Protein rds1 (rds1) in Schizosaccharomyces pombe

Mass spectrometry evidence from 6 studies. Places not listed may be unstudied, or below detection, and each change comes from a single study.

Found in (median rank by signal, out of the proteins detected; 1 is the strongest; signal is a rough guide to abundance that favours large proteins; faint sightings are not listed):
cultured cells; rank 980 of 1800 (4 studies, 530 to 2000)

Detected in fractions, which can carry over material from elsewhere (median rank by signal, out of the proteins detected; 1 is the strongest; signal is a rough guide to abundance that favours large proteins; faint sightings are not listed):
cultured cells, culture medium; rank 15 of 2800 (1 study)

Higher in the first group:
phosphate-free medium for 4 h vs before starvation [Schizosaccharomyces pombe whole-cell lysates]: 4.8x
phosphate-free medium for 8 h vs before starvation [Schizosaccharomyces pombe whole-cell lysates]: 2.8x
phosphate-free medium for 12 h vs before starvation [Schizosaccharomyces pombe whole-cell lysates]: 1.7x
phosphate starvation for 12 h vs phosphate-replete medium [culture medium of Schizosaccharomyces pombe cells grown in defined synthetic medium for 12 h]: 2.6x (n=3)

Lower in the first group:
thiamine (3 h, slp1 repression) vs no thiamine (3 h) [fission yeast p41-nmt1:slp1 cells grown in EMM]: 1.6x (n=4)
thiamine (6 h, slp1 repression) vs 0 h [fission yeast p41-nmt1:slp1 cells grown in EMM]: 2x (n=4)